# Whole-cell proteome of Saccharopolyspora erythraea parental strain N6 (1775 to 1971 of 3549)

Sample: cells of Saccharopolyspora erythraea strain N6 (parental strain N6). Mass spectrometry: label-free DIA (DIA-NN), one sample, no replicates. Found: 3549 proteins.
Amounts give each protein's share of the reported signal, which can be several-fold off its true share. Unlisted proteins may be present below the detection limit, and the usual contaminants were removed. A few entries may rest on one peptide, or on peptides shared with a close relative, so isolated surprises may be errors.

| rank | symbol | accession | name | abundance (ppm) |
| --- | --- | --- | --- | --- |
| 1775 | GCM10009533_18050 | A0ABN1CHH9 | Helix_turn_helix domain_containing protein OtherID_A4FB65_gene_SACE_1980 | 52 |
| 1776 | aroE | A4FBD6 | Shikimate 5_dehydrogenase | 52 |
| 1777 | GCM10009533_33810 | A0ABN1D3D0 | Golgi phosphoprotein 3 GPP34 | 52 |
| 1778 | GCM10009533_39120 | A0ABN1D765 | DUF2530 domain_containing protein OtherID_A4F7D0_gene_SACE_0609 | 52 |
| 1779 | GCM10009533_67200 | A0ABP3PAI0 | PLP_dependent lyase_thiolase OtherID_A4F8G4_gene_SACE_1007 | 52 |
| 1780 | GCM10009533_33530 | A0ABP3MZC7 | Uncharacterized protein | 52 |
| 1781 | GCM10009533_53130 | A0ABN1DMZ7 | GTP diphosphokinase OtherID_A4FBB3_gene_relA | 52 |
| 1782 | GCM10009533_19360 | A0ABN1CJJ7 | MarR family transcriptional regulator OtherID_A4FFY5_gene_pecS | 52 |
| 1783 | GCM10009533_24420 | A0ABP3MP57 | Cytochrome P450 OtherID_A4FIF6_gene_rhf | 52 |
| 1784 | GCM10009533_42270 | A0ABN1DAL1 | Heavy_metal_associated domain_containing protein OtherID_A4FQ71_gene_SACE_7035 | 52 |
| 1785 | GCM10009533_17520 | A0ABP3MGU5 | ABC transporter ATP_binding protein OtherID_A4FB14_gene_SACE_1928 | 52 |
| 1786 | GCM10009533_09420 | A0ABN1C6B1 | cysteine desulfurase OtherID_A4FLT4_gene_SACE_5825 | 52 |
| 1787 | GCM10009533_61780 | A0ABN1DYJ4 | Carboxylic ester hydrolase | 52 |
| 1788 | GCM10009533_20550 | A0ABN1CMM1 | OsmC family protein OtherID_A4FBJ9_gene_SACE_2118 | 52 |
| 1789 | GCM10009533_66740 | A0ABP3P657 | BTAD domain_containing putative transcriptional regulator | 51 |
| 1790 | GCM10009533_61010 | A0ABN1DXM2 | MFS transporter OtherID_A4F7G3_gene_SACE_0642 | 51 |
| 1791 | GCM10009533_20690 | A0ABP3MJ06 | Helix_turn_helix domain_containing protein OtherID_A4FBL3_gene_SACE_2132 | 51 |
| 1792 | GCM10009533_30000 | A0ABP3MVB4 | ABC transporter permease OtherID_A4F811_gene_SACE_0845 | 51 |
| 1793 | GCM10009533_12020 | A0ABN1C9Q9 | Aldo_keto reductase | 51 |
| 1794 | GCM10009533_50880 | A0ABN1DK93 | Bifunctional DNA primase_polymerase OtherID_A4F6P6_gene_SACE_0372 | 51 |
| 1795 | GCM10009533_69950 | A0ABN1ECI5 | NAD(P)_binding domain_containing protein OtherID_A4FJM0_gene_SACE_4981 | 51 |
| 1796 | GCM10009533_18460 | A0ABP3MFV2 | GntR family transcriptional regulator OtherID_A4FG74_gene_SACE_3778 | 51 |
| 1797 | GCM10009533_31680 | A0ABP3MXA6 | Diacylglycerol O_acyltransferase OtherID_A4FNI4_gene_SACE_6439 | 51 |
| 1798 | GCM10009533_34740 | A0ABP3N0Q3 | Roadblock_LC7 domain_containing protein OtherID_A4F8V3_gene_cvnB11 | 51 |
| 1799 | GCM10009533_41890 | A0ABP3NBY5 | DUF5302 domain_containing protein OtherID_A4FQA7_gene_SACE_7071 | 51 |
| 1800 | GCM10009533_26240 | A0ABN1CT94 | Histidine phosphatase family protein OtherID_A4FK33_gene_sixA | 51 |
| 1801 | wrbA_1 | A0ABP3NEY3 | NAD(P)H:quinone oxidoreductase OtherID_A4FDN4_gene_wrbA | 51 |
| 1802 | GCM10009533_15840 | A0ABN1CEF8 | Protein_tyrosine phosphatase family protein OtherID_A4FFB9_gene_SACE_3470 | 51 |
| 1803 | GCM10009533_08560 | A0ABN1C545 | Helicase_associated domain_containing protein | 51 |
| 1804 | GCM10009533_09430 | A0ABP3M790 | PIN domain_containing protein OtherID_A4FLT5_gene_SACE_5826 | 51 |
| 1805 | hrpA | A0ABN1BU67 | RNA helicase OtherID_A4FMV1_gene_hrpA | 51 |
| 1806 | GCM10009533_19590 | A0ABN1CJP8 | Serine hydrolase domain_containing protein OtherID_A4FFW1_gene_estC | 50 |
| 1807 | GCM10009533_72110 | A0ABP3PML3 | Cytochrome c oxidase assembly protein OtherID_A4FP12_gene_SACE_6621 | 50 |
| 1808 | GCM10009533_31740 | A0ABP3N186 | ABC transporter ATP_binding protein OtherID_A4FHH7_gene_ramB | 50 |
| 1809 | GCM10009533_58410 | A0ABP3NVX5 | Asparaginase OtherID_A4FFR4_gene_ansB | 50 |
| 1810 | relE | A0ABN1DJ09 | Type II toxin_antitoxin system mRNA interferase RelE | 50 |
| 1811 | ruvB | A0ABN1DN81 | Holliday junction branch migration complex subunit RuvB | 50 |
| 1812 | GCM10009533_26160 | A0ABP3MTW4 | NADP_dependent oxidoreductase OtherID_A4FK41_gene_SACE_5172 | 50 |
| 1813 | GCM10009533_57930 | A0ABN1DTY5 | IclR family transcriptional regulator OtherID_A4FJI2_gene_kdgR | 50 |
| 1814 | GCM10009533_31540 | A0ABN1CZ69 | Diacylglycerol kinase family protein OtherID_A4FNH0_gene_SACE_6425 | 50 |
| 1815 | GCM10009533_64030 | A0ABP3P6P9 | Pyoverdine_dityrosine biosynthesis protein OtherID_A4F5U5_gene_SACE_0066 | 50 |
| 1816 | GCM10009533_25270 | A0ABP3MT71 | Squalene_hopene_tetraprenyl_beta_curcumene cyclase OtherID_A4FIP2_gene_SACE_4648 | 50 |
| 1817 | GCM10009533_53480 | A0ABN1DNE3 | Uncharacterized protein | 50 |
| 1818 | GCM10009533_24240 | A0ABN1CSK5 | Nitroreductase OtherID_A4FID8_gene_SACE_4544 | 50 |
| 1819 | GCM10009533_30650 | A0ABP3MYH0 | Roadblock_LC7 domain_containing protein OtherID_A4FN82_gene_cvnB1 | 50 |
| 1820 | GCM10009533_12860 | A0ABN1CB95 | TetR family transcriptional regulator OtherID_A4FGS6_gene_SACE_3980 | 50 |
| 1821 | folP_3 | A0ABP3PEQ5 | Dihydropteroate synthase OtherID_A4F8I0_gene_folP | 50 |
| 1822 | GCM10009533_26770 | A0ABP3MVF8 | Oxidoreductase OtherID_A4FA71_gene_SACE_1627 | 49 |
| 1823 | GCM10009533_62150 | A0ABP3NXV1 | ATP_dependent Clp protease ATP_binding subunit OtherID_A4FF35_gene_clpA | 49 |
| 1824 | GCM10009533_39750 | A0ABP3N5J1 | Epoxide hydrolase OtherID_A4FH30_gene_SACE_4084 | 49 |
| 1825 | GCM10009533_57510 | A0ABN1DTE8 | FGGY_family carbohydrate kinase OtherID_A4F8A8_gene_SACE_0949 | 49 |
| 1826 | GCM10009533_47350 | A0ABN1DGC2 | Uncharacterized protein | 49 |
| 1827 | GCM10009533_20310 | A0ABN1CKT2 | PE domain_containing protein OtherID_A4FBH6_gene_SACE_2094 | 49 |
| 1828 | GCM10009533_04410 | A0ABP3LWP2 | Uncharacterized protein | 49 |
| 1829 | GCM10009533_46610 | A0ABP3NDP5 | Helix_turn_helix transcriptional regulator OtherID_A4FQG3_gene_SACE_7130 | 49 |
| 1830 | GCM10009533_43070 | A0ABP3NDI4 | MFS transporter OtherID_A4FC20_gene_SACE_2291 | 49 |
| 1831 | GCM10009533_68480 | A0ABN1E9Y4 | TlyA family rRNA (Cytidine_2_O)_methyltransferase | 49 |
| 1832 | GCM10009533_54860 | A0ABP3NN59 | SAM_dependent methyltransferase | 49 |
| 1833 | GCM10009533_14530 | A0ABN1CEJ0 | Class I SAM_dependent methyltransferase OtherID_A4FGB6_gene_yjhP | 49 |
| 1834 | GCM10009533_40140 | A0ABP3N695 | DUF2017 domain_containing protein OtherID_A4F903_gene_SACE_1202 | 49 |
| 1835 | GCM10009533_71050 | A0ABN1EEJ6 | SIS domain_containing protein OtherID_A4F722_gene_glmS | 49 |
| 1836 | GCM10009533_40740 | A0ABN1D8S3 | 8_oxoguanine deaminase OtherID_A4F962_gene_atzB | 48 |
| 1837 | GCM10009533_21220 | A0ABN1CNL0 | Lycopene cyclase family protein OtherID_A4FBR5_gene_SACE_2184 | 48 |
| 1838 | GCM10009533_43030 | A0ABN1DC90 | Tyrosine_type recombinase_integrase OtherID_A4FC24_gene_xerD | 48 |
| 1839 | mutM | A4FMJ7 | Formamidopyrimidine-DNA glycosylase | 48 |
| 1840 | GCM10009533_36410 | A0ABN1D4D6 | Universal stress protein OtherID_A4FCG9_gene_SACE_2446 | 48 |
| 1841 | GCM10009533_42090 | A0ABP3NCC8 | 5_methyltetrahydropteroyltriglutamate__homocysteine S_methyltransferase OtherID_A4FQ88_gene_SACE_7052 | 48 |
| 1842 | GCM10009533_27450 | A0ABP3MSC6 | Metallophosphoesterase OtherID_A4FAD9_gene_SACE_1696 | 48 |
| 1843 | GCM10009533_48980 | A0ABN1DJI9 | VOC family protein OtherID_A4FD33_gene_SACE_2676 | 48 |
| 1844 | GCM10009533_62180 | A0ABN1E0U1 | AMP_binding protein OtherID_A4FF37_gene_baiB | 48 |
| 1845 | glnE | A0ABP3MVA6 | Bifunctional glutamine synthetase adenylyltransferase_adenylyl_removing enzyme OtherID_A4FA64_gene_glnE | 48 |
| 1846 | GCM10009533_50590 | A0ABN1DK92 | 2,5_dioxovalerate dehydrogenase OtherID_A4F6L8_gene_SACE_0343 | 48 |
| 1847 | GCM10009533_27230 | A0ABN1CUD8 | ABC transporter substrate_binding protein | 48 |
| 1848 | SACE_0294 | A4F6G9 | PE_PGRS family protein | 48 |
| 1849 | meaB | A0ABN1DIL3 | Methylmalonyl Co_A mutase_associated GTPase MeaB OtherID_A4FLA1_gene_SACE_5640 | 48 |
| 1850 | GCM10009533_50440 | A0ABP3NLV2 | Secreted protein OtherID_A4FAL2_gene_SACE_1770 | 48 |
| 1851 | GCM10009533_37630 | A0ABP3N4B8 | Integral membrane protein OtherID_A4FNW0_gene_SACE_6567 | 48 |
| 1852 | GCM10009533_49180 | A0ABN1DID6 | FAD_dependent oxidoreductase OtherID_A4F6U2_gene_SACE_0418 | 48 |
| 1853 | GCM10009533_32960 | A0ABN1D0T3 | Helix_turn_helix transcriptional regulator OtherID_A4FQP0_gene_hspR | 47 |
| 1854 | psuG | A0ABN1D8N5 | Pseudouridine_5_phosphate glycosidase OtherID_A4F929_gene_psuG | 47 |
| 1855 | GCM10009533_66790 | A0ABN1E6V0 | PucR family transcriptional regulator OtherID_A4FIC4_gene_SACE_4530 | 47 |
| 1856 | GCM10009533_66600 | A0ABN1E6H6 | Class I SAM_dependent methyltransferase OtherID_A4FKU2_gene_SACE_5432 | 47 |
| 1857 | GCM10009533_53580 | A0ABP3NMU4 | EI24 domain_containing protein OtherID_A4FLC5_gene_SACE_5664 | 47 |
| 1858 | GCM10009533_54510 | A0ABP3NSI0 | NADH:flavin oxidoreductase OtherID_A4FJR5_gene_SACE_5030 | 47 |
| 1859 | GCM10009533_57910 | A0ABN1DTP7 | L_idonate 5_dehydrogenase OtherID_A4FJI0_gene_idnD | 47 |
| 1860 | clpX_2 | A0ABP3NL04 | ATP_dependent Clp protease ATP_binding subunit ClpX OtherID_A4FR15_gene_clpX | 47 |
| 1861 | GCM10009533_09820 | A0ABP3M462 | Penicillin_binding protein 2 OtherID_A4FLX3_gene_ftsI | 47 |
| 1862 | GCM10009533_18140 | A0ABP3MHK8 | Universal stress protein OtherID_A4FB73_gene_SACE_1988 | 47 |
| 1863 | GCM10009533_30360 | A0ABP3MZ03 | TIGR02679 family protein | 47 |
| 1864 | SACE_4129 | A4FH73 | Transcriptional regulator, TetR family OtherID_Q5VKR5_gene_GCM10009533_39310 | 47 |
| 1865 | ptsP_1 | A0ABP3NBK6 | Phosphoenolpyruvate_protein phosphotransferase OtherID_A4FR49_gene_ptsA | 47 |
| 1866 | GCM10009533_04990 | A0ABP3LXF5 | MOSC domain_containing protein OtherID_A4F9P8_gene_SACE_1451 | 47 |
| 1867 | GCM10009533_53990 | A0ABN1DR39 | NADP_dependent oxidoreductase OtherID_A4FIS4_gene_SACE_4681 | 47 |
| 1868 | GCM10009533_50220 | A0ABN1DJR8 | DUF3039 domain_containing protein | 47 |
| 1869 | rnpA | A4FR77 | Ribonuclease P protein component | 46 |
| 1870 | GCM10009533_62780 | A0ABN1E087 | Pyrroloquinoline_quinone binding quinoprotein OtherID_A4F8L6_gene_SACE_1059 | 46 |
| 1871 | mnmA | A0ABP3LU27 | tRNA_specific 2_thiouridylase MnmA OtherID_A4FMT5_gene_mnmA | 46 |
| 1872 | GCM10009533_57570 | A0ABN1DTA5 | Periplasmic binding protein domain_containing protein OtherID_A4F8A2_gene_SACE_0943 | 46 |
| 1873 | nuoN | A0ABN1CWC6 | NADH_quinone oxidoreductase subunit N OtherID_A4FPS8_gene_nuoN | 46 |
| 1874 | GCM10009533_23310 | A0ABP3MN01 | PIN domain_containing protein | 46 |
| 1875 | GCM10009533_08580 | A0ABP3M2K4 | Uncharacterized protein | 46 |
| 1876 | GCM10009533_24820 | A0ABN1CRR9 | Enamine deaminase RidA (YjgF_YER057c_UK114 family) OtherID_A4FIJ6_gene_SACE_4602 | 46 |
| 1877 | nupX | A4FK73 | Na+ dependent nucleoside transporter OtherID_A0ABP3MQL0_gene_GCM10009533_25840 | 46 |
| 1878 | GCM10009533_27100 | A0ABN1CV61 | Response regulator transcription factor OtherID_A4FAA4_gene_SACE_1660 | 46 |
| 1879 | SACE_1285 | A4F983 | non_specific serine_threonine protein kinase | 46 |
| 1880 | moaA | A0ABP3N4K8 | GTP 3,8_cyclase | 46 |
| 1881 | GCM10009533_00270 | A0ABN1BTW3 | LacI family DNA_binding transcriptional regulator OtherID_A4FMX4_gene_SACE_6226 | 46 |
| 1882 | xerC | A0ABN1BWU6 | Tyrosine recombinase XerC | 46 |
| 1883 | GCM10009533_45500 | A0ABP3NG34 | Helix_turn_helix transcriptional regulator OtherID_A4F6E4_gene_SACE_0268 | 46 |
| 1884 | GCM10009533_38860 | A0ABN1D768 | Uncharacterized protein | 46 |
| 1885 | GCM10009533_38340 | A0ABN1D6A2 | Suppressor of fused_like domain_containing protein OtherID_A4F753_gene_SACE_0531 | 46 |
| 1886 | steA | A0ABN1EAG6 | Cytokinetic ring protein SteA OtherID_A4FKB2_gene_SACE_5247 | 46 |
| 1887 | GCM10009533_33450 | A0ABN1D1B3 | Uncharacterized protein | 46 |
| 1888 | bioI | A4FM47 | Cytochrome p450_like enzyme OtherID_A0ABN1BXS2_gene_GCM10009533_03190 | 46 |
| 1889 | GCM10009533_64230 | A0ABP3P5H3 | Uncharacterized protein | 46 |
| 1890 | GCM10009533_30070 | A0ABP3MYF0 | HigA family addiction module antitoxin OtherID_A4F817_gene_SACE_0851 | 46 |
| 1891 | GCM10009533_67560 | A0ABN1E817 | DUF742 domain_containing protein | 45 |
| 1892 | GCM10009533_29120 | A0ABN1CX87 | Uncharacterized protein | 45 |
| 1893 | GCM10009533_29670 | A0ABP3MUW6 | NAD(P)H_binding protein OtherID_A4F7X9_gene_SACE_0813 | 45 |
| 1894 | GCM10009533_35110 | A0ABN1D485 | Septum formation family protein OtherID_A4F633_gene_SACE_0155 | 45 |
| 1895 | GCM10009533_49720 | A0ABN1DIX2 | Winged helix_turn_helix domain_containing protein | 45 |
| 1896 | GCM10009533_46170 | A0ABN1DF91 | Uncharacterized protein | 45 |
| 1897 | GCM10009533_39680 | A0ABP3N665 | Putative proline_betaine transporter OtherID_A4FH36_gene_SACE_4090 | 45 |
| 1898 | GCM10009533_37770 | A0ABP3N5S3 | Fido domain_containing protein OtherID_A4FNU8_gene_SACE_6555 | 45 |
| 1899 | menF | A4FPU9 | isochorismate synthase OtherID_A0ABP3MTS7_gene_GCM10009533_28710 | 45 |
| 1900 | GCM10009533_05610 | A0ABN1C1K5 | DUF4233 domain_containing protein OtherID_A4F9I5_gene_SACE_1388 | 45 |
| 1901 | GCM10009533_34350 | A0ABN1D3N4 | YbjN domain_containing protein OtherID_A4F8R7_gene_SACE_1111 | 45 |
| 1902 | GCM10009533_58350 | A0ABP3NWH1 | Helix_turn_helix domain_containing protein OtherID_A4FFS0_gene_SACE_3621 | 45 |
| 1903 | GCM10009533_17370 | A0ABN1CHN9 | SDR family oxidoreductase OtherID_A4FAZ9_gene_fabG3 | 45 |
| 1904 | GCM10009533_41620 | A0ABP3N7V8 | AI_2E family transporter OtherID_A4FR45_gene_SACE_7364 | 45 |
| 1905 | SACE_6763 | A4FPF4 | Alpha_beta hydrolase fold | 45 |
| 1906 | GCM10009533_25000 | A0ABP3MSN8 | (2Fe_2S)_binding protein OtherID_A4FIL4_gene_SACE_4620 | 45 |
| 1907 | GCM10009533_09220 | A0ABN1C7A7 | LON peptidase substrate_binding domain_containing protein OtherID_A4FLR4_gene_SACE_5805 | 44 |
| 1908 | menD | A0ABN1CW18 | 2_succinyl_5_enolpyruvyl_6_hydroxy_3_cyclohexene_1_carboxylate synthase OtherID_A4FPV1_gene_menD | 44 |
| 1909 | GCM10009533_35890 | A0ABN1D533 | TetR_AcrR family transcriptional regulator OtherID_A4F6A8_gene_SACE_0230 | 44 |
| 1910 | thiD_1 | A0ABN1DLN4 | Bifunctional hydroxymethylpyrimidine kinase_phosphomethylpyrimidine kinase OtherID_A4F995_gene_thiD | 44 |
| 1911 | GCM10009533_13880 | A0ABP3MCQ8 | Thiamine pyrophosphate_dependent enzyme OtherID_A4FGI0_gene_SACE_3884 | 44 |
| 1912 | GCM10009533_35400 | A0ABP3N254 | NAD(P)_FAD_dependent oxidoreductase OtherID_A4F660_gene_SACE_0182 | 44 |
| 1913 | GCM10009533_29720 | A0ABP3MUY5 | GGDEF domain_containing protein OtherID_A4F7Y4_gene_SACE_0818 | 44 |
| 1914 | GCM10009533_34340 | A0ABN1D2A2 | Amidohydrolase family protein OtherID_A4F8R6_gene_SACE_1109 | 44 |
| 1915 | GCM10009533_58050 | A0ABN1DUU2 | NADPH:quinone oxidoreductase family protein OtherID_A4FKQ2_gene_SACE_5389 | 44 |
| 1916 | SACE_4130 | A4FH74 | Uncharacterized protein | 44 |
| 1917 | GCM10009533_25170 | A0ABN1CS03 | Sugar phosphate isomerase_epimerase OtherID_A4FIN2_gene_SACE_4638 | 44 |
| 1918 | GCM10009533_45720 | A0ABP3NG57 | Nucleoside deaminase OtherID_A4F6G6_gene_SACE_0291 | 43 |
| 1919 | GCM10009533_60310 | A0ABN1DWT0 | Smu12A OtherID_A4F880_gene_SACE_0921 | 43 |
| 1920 | SACE_7112 | A4FQE6 | Ferric uptake regulator, FUR family OtherID_A0ABN1DFP9_gene_GCM10009533_46780 | 43 |
| 1921 | GCM10009533_07410 | A0ABN1C4T7 | IclR family transcriptional regulator | 43 |
| 1922 | GCM10009533_46500 | A0ABN1DG62 | Pentapeptide repeat_containing protein OtherID_A4FQH4_gene_SACE_7141 | 43 |
| 1923 | GCM10009533_07790 | A0ABP3M1C8 | Aminotransferase class I_II_fold pyridoxal phosphate_dependent enzyme OtherID_A4FHR3_gene_aspB | 43 |
| 1924 | GCM10009533_28720 | A0ABP3MWW5 | DUF3592 domain_containing protein OtherID_A4FPU8_gene_SACE_6910 | 43 |
| 1925 | GCM10009533_41680 | A0ABN1D9U6 | PadR family transcriptional regulator OtherID_A4FR39_gene_SACE_7358 | 43 |
| 1926 | GCM10009533_45710 | A0ABP3NGA8 | Alpha_beta hydrolase OtherID_A4F6G5_gene_SACE_0290 | 43 |
| 1927 | GCM10009533_34020 | A0ABP3N406 | Uncharacterized protein | 43 |
| 1928 | GCM10009533_11540 | A0ABP3M6P9 | Cupin domain_containing protein OtherID_A4FER0_gene_SACE_3260 | 43 |
| 1929 | GCM10009533_10720 | A0ABN1C803 | Pyrroloquinoline_quinone binding quinoprotein OtherID_A4FEI2_gene_SACE_3181 | 43 |
| 1930 | GCM10009533_23000 | A0ABP3MM83 | Translation initiation factor IF_2 OtherID_A4FPG2_gene_SACE_6772 | 43 |
| 1931 | nmtR | A0ABN1DHD7 | Ni(II)_Co(II)_sensing metalloregulatory transcriptional repressor NmtR OtherID_A4FL82_gene_SACE_5621 | 43 |
| 1932 | GCM10009533_44840 | A0ABP3NFE3 | NAD_NADP_dependent octopine_nopaline dehydrogenase family protein OtherID_A4FJ06_gene_SACE_4763 | 43 |
| 1933 | GCM10009533_28440 | A0ABP3MTI5 | Abi family protein OtherID_A4FPX5_gene_SACE_6937 | 43 |
| 1934 | GCM10009533_42740 | A0ABN1DB40 | Helix_turn_helix transcriptional regulator OtherID_A4FQ27_gene_SACE_6990 | 43 |
| 1935 | GCM10009533_65800 | A0ABN1E6X2 | FAD_dependent oxidoreductase OtherID_A4FKT7_gene_dadA2 | 43 |
| 1936 | menE | A0ABN1CW31 | O_succinylbenzoate__CoA ligase OtherID_A4FPV4_gene_menE | 43 |
| 1937 | GCM10009533_44690 | A0ABN1DDF7 | SAM_dependent methyltransferase OtherID_A4FIY9_gene_SACE_4746 | 43 |
| 1938 | GCM10009533_71080 | A0ABP3PHG4 | BadF_BadG_BcrA_BcrD ATPase family protein OtherID_A4F719_gene_SACE_0495 | 43 |
| 1939 | GCM10009533_24350 | A0ABP3MP60 | Aldo_keto reductase OtherID_A4FIE9_gene_SACE_4555 | 43 |
| 1940 | GCM10009533_13090 | A0ABN1CB40 | Glycerol_3_phosphate dehydrogenase OtherID_A4FGQ4_gene_glpD | 42 |
| 1941 | GCM10009533_45770 | A0ABP3NCW9 | FAD_dependent monooxygenase OtherID_A4F6H2_gene_SACE_0297 | 42 |
| 1942 | GCM10009533_08730 | A0ABP3M400 | TetR family transcriptional regulator OtherID_A4FLL4_gene_SACE_5754 | 42 |
| 1943 | GCM10009533_34070 | A0ABP3N017 | DUF2207 domain_containing protein OtherID_A4F8P1_gene_SACE_1084 | 42 |
| 1944 | cobG | A0ABN1BXL5 | Precorrin_3B synthase OtherID_A4FM61_gene_SACE_5953 | 42 |
| 1945 | sigJ_1 | A0ABN1C0T1 | RNA polymerase sigma factor SigJ OtherID_A4F9L5_gene_SACE_1418 | 42 |
| 1946 | GCM10009533_34150 | A0ABP3N417 | DNA 3_5 helicase OtherID_A4F8P9_gene_uvrD2 | 42 |
| 1947 | SACE_5804 | A4FLR3 | NUDIX hydrolase | 42 |
| 1948 | GCM10009533_27820 | A0ABP3MSR8 | DUF3291 domain_containing protein OtherID_A4FAH4_gene_SACE_1731 | 42 |
| 1949 | GCM10009533_30510 | A0ABP3MZ56 | SGNH_GDSL hydrolase family protein OtherID_A4F857_gene_SACE_0898 | 42 |
| 1950 | GCM10009533_67110 | A0ABN1E7A1 | Alpha_beta hydrolase OtherID_A4F8H3_gene_SACE_1016 | 42 |
| 1951 | GCM10009533_61100 | A0ABP3NWI5 | citrate synthase (unknown stereospecificity) | 42 |
| 1952 | GCM10009533_27250 | A0ABN1CUD5 | Uncharacterized protein | 42 |
| 1953 | GCM10009533_10810 | A0ABN1C857 | Cytochrome P450 OtherID_A4FEJ0_gene_SACE_3189 | 42 |
| 1954 | GCM10009533_45790 | A0ABP3NFI1 | Zinc finger protein | 42 |
| 1955 | GCM10009533_01330 | A0ABP3LSD2 | DAK2 domain_containing protein OtherID_A4FMM0_gene_dak3 | 41 |
| 1956 | SACE_1542 | A4F9Y9 | Endonuclease_exonuclease_phosphatase domain_containing protein | 41 |
| 1957 | GCM10009533_42950 | A0ABN1DBG3 | Swt1_like HEPN domain_containing protein | 41 |
| 1958 | GCM10009533_10400 | A0ABN1C8P0 | Zinc finger CGNR domain_containing protein OtherID_A4FM30_gene_SACE_5922 | 41 |
| 1959 | GCM10009533_03760 | A0ABP3LZV1 | TIGR02679 family protein | 41 |
| 1960 | tatC | A0ABN1DBS0 | Sec_independent protein translocase protein TatC OtherID_A4FBZ3_gene_tatC | 41 |
| 1961 | fadE16 | A4FKP5 | Acyl_CoA dehydrogenase | 41 |
| 1962 | GCM10009533_64630 | A0ABP3P7Z6 | TetR_AcrR family transcriptional regulator OtherID_A4FCS5_gene_SACE_2559 | 41 |
| 1963 | GCM10009533_48230 | A0ABP3NFN9 | GntR family transcriptional regulator OtherID_A4FL76_gene_SACE_5615 | 41 |
| 1964 | GCM10009533_54300 | A0ABN1DPC2 | AsnC family transcriptional regulator OtherID_A4FIV5_gene_SACE_4712 | 41 |
| 1965 | GCM10009533_61720 | A0ABN1DYH2 | Amidohydrolase OtherID_A4FDU2_gene_SACE_2939 | 41 |
| 1966 | GCM10009533_03640 | A0ABN1BYE1 | GTP cyclohydrolase 1 type 2 homolog | 41 |
| 1967 | GCM10009533_64690 | A0ABP3P684 | GntR family transcriptional regulator OtherID_A4FP40_gene_SACE_6649 | 41 |
| 1968 | rsrA | A0ABN1CZ79 | Mycothiol system anti_sigma_R factor OtherID_A4FNH4_gene_SACE_6429 | 41 |
| 1969 | cobQ | A0ABN1BX90 | Cobyric acid synthase OtherID_A4FM88_gene_cobQ | 41 |
| 1970 | GCM10009533_48390 | A0ABP3NGX8 | DEAD_DEAH box helicase OtherID_A4FL91_gene_SACE_5630 | 41 |
| 1971 | ugpC_3 | A0ABP3NYK2 | Sn_glycerol_3_phosphate ABC transporter ATP_binding protein UgpC OtherID_A4F8K5_gene_SACE_1048 | 41 |